# Equilibrative Nucleoside Transporter (ent-2) in Caenorhabditis elegans

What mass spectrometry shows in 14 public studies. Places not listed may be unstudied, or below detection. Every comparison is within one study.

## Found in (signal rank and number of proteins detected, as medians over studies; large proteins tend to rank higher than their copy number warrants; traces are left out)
whole body | rank 1400 of 5100 (3 studies, 1200 to 2200)
adult worm | rank 1000 of 2100 (1 study)
whole organism | rank 1800 of 5100 (3 studies, 1400 to 2100)
intestine | rank 1200 of 2100 (1 study)
gonad | rank 1700 of 2500 (1 study)
young adult | rank 2500 of 5200 (2 studies, 1900 to 3000)
whole animal | rank 3000 of 5500 (2 studies, 2200 to 3800)

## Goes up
day 6 vs day 0, wild type [insoluble protein aggregates from Caenorhabditis elegans]: 3× (n=3)

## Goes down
added Sip1 vs no added chaperone [insoluble fraction of lysate from non-synchronized hsp-17 deletion Caenorhabditis elegans heated at 37 °C]: 2.5× (n=4)
day 5 vs day 1 of adulthood, wild type [whole adult C. elegans worms]: 3.9× (n=4)
daf-2(e1370) vs wild type, both at day 15 of adulthood [whole adult C. elegans worms]: 2.6× (n=4)

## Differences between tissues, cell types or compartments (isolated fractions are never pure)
gonad vs intestine, single-worm tissue [Caenorhabditis elegans]: 2.8× lower (n=6)
gonad vs intestine, tissue pooled from five worms [Caenorhabditis elegans]: 3.8× lower (n=4)
gonad vs intestine [Caenorhabditis elegans]: 6.3× lower (n=3)